Pseudomonas aeruginosa pqsA (Anthranilate--CoA ligase)

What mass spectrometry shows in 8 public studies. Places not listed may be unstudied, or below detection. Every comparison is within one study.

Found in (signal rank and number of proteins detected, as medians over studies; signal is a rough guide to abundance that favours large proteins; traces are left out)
• cultured cells	no. 740 of 2800 (7 studies, 240 to 1200)
• cultured cells (Pseudomonas aeruginosa with Pseudomonas phage phiKZ)	no. 2100 of 3300 (1 study)

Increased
• aztreonam (4 h) vs untreated 4 h control, in Pseudomonas aeruginosa clinical isolate LESB58 grown in cation-adjusted Mueller-Hinton broth: 1.9x (n=4)

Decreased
• hydrogen peroxide (2 h) vs untreated 2 h control, in Pseudomonas aeruginosa clinical isolate LESlike1 grown in cation-adjusted Mueller-Hinton broth: 5.3x (n=4)
• phiKZ infection (5 min) vs uninfected, without Juk, in Pseudomonas aeruginosa cells grown in culture: 2.9x (n=3)
• oxaborole-resistant mutant 5 vs wild type, in Pseudomonas aeruginosa cultured in LB medium to early stationary phase: 1.7x (n=4)
• oxaborole-resistant mutant 11 vs wild type, in Pseudomonas aeruginosa cultured in LB medium to early stationary phase: 2x (n=4)
• 24 h carbon starvation (after nitrogen starvation) vs 48 h nitrogen starvation, in Pseudomonas aeruginosa UCBPP-PA14 cells in MOPS minimal medium: 3x (n=4)